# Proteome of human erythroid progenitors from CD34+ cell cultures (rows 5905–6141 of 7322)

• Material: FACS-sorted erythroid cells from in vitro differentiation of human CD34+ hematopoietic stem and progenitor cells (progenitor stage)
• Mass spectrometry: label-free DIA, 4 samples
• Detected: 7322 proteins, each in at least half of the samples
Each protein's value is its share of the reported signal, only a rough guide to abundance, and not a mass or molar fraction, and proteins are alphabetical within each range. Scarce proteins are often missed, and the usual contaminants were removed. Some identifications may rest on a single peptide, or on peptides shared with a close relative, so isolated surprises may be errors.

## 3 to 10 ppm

• A4GALT
• ABCA7
• ABITRAM
• ACAD10
• ACTMAP
• ADARB1
• ADGRE2
• AFTPH
• AIFM2
• ANKS1A
• APOBEC3D
• ARID4A
• ARID4B
• ARLN
• ARMC5
• ATF6B
• ATG101
• BAD
• BAK1
• BANP
• BAP1
• BICRA
• BLTP3A
• BORCS5
• BORCS6
• BRCA1
• C19orf12
• C6orf47
• C6orf89
• CACUL1
• CASC3
• CBX2
• CBX8
• CC2D1B
• CCNC
• CDC25C
• CDC42BPA
• CEMIP2
• CENPP
• CEP76
• CINP
• CLDND1
• CMC1
• CSNK1G3
• DCP1B
• DENND1A
• DHX34
• DHX40
• DMXL1
• DNAAF2
• DPH1
• DTWD2
• DUS2
• DUSP12
• ELMO2
• ERCC1
• ESCO2
• EXD2
• EYA3
• FAM110A
• FAM111A
• FAM204A
• FAM234B
• FAM78A
• FAM83D
• FASTKD1
• FNDC3B
• FOXJ2
• FOXO3
• FRA10AC1
• GALNS
• GAS2L1
• GEN1
• GGACT
• GGNBP2
• GIGYF1
• GINM1
• GINS4
• GNA12
• GORASP1
• HAGHL
• HELZ
• HIGD1A
• ICAM4
• IFIT3
• IFIT5
• IFNAR2
• IFRD2
• IFT74
• IL10RB
• IL1B
• IL4R
• INPP1
• INTS2
• IP6K1
• IRF9
• ITGAM
• JADE2
• JARID2
• KANSL2
• KAT5
• KDM1B
• KDM4A
• KDM6A
• KIDINS220
• KIF13B
• KIF18B
• KLHL9
• KMT2A
• KNL1
• LGALS7
• LHFPL2
• LIMK2
• LPCAT4
• LRRC20
• LSM5
• MAP2K6
• MBIP
• MBTD1
• MCEMP1
• MELK
• MFSD10
• MICAL3
• MMAA
• MPZL1
• MSL2
• MT-ND5
• MT1X
• MTERF4
• MTRR
• NAA30
• NANP
• NCOA6
• NECTIN2
• NISCH
• NKIRAS2
• NKTR
• NMRAL1
• NOA1
• NOCT
• NPC1
• OFD1
• OXLD1
• P2RX4
• PARP12
• PARP14
• PARP4
• PAXIP1
• PDSS1
• PEX6
• PHACTR4
• PI4K2B
• PJA2
• PLAUR
• POLR3K
• PSEN1
• PTDSS1
• QRSL1
• RAB29
• RAB33A
• RAD17
• RBFOX2
• RBM45
• RIC1
• RUFY3
• SAA4
• SCYL3
• SEPSECS
• SERPINE2
• SETDB1
• SH3BP5L
• SINHCAF
• SLC20A2
• SLC25A42
• SLC38A9
• SLC9A6
• SMG7
• SMG9
• SMYD3
• SNRNP35
• SP4
• SRC
• SRGAP2
• SRSF8
• ST3GAL4
• STK3
• STRIP2
• SUV39H1
• TAB2
• TAF8
• TBC1D10A
• TBC1D22B
• TBCEL
• TBCK
• TDP1
• TDRD7
• TENT4B
• TGFBR2
• TJAP1
• TLCD4
• TMEM19
• TMEM248
• TMEM50A
• TMEM65
• TNFRSF1B
• TNIK
• TOP3B
• TRMT11
• TRMU
• TSEN54
• TUBE1
• TXNDC15
• UBXN8
• UPRT
• UQCC1
• VPS26C
• VPS37C
• VPS39
• VPS41
• WASHC2C
• WDR62
• WDR7
• WEE1
• WWC3
• ZC4H2
• ZFAND1
• ZFC3H1
• ZFYVE27
• ZKSCAN1
• ZMYM1
• ZNF280C
• ZNF281
• ZNF316
• ZNF410
• ZNF460
• ZNF557
• ZNRF1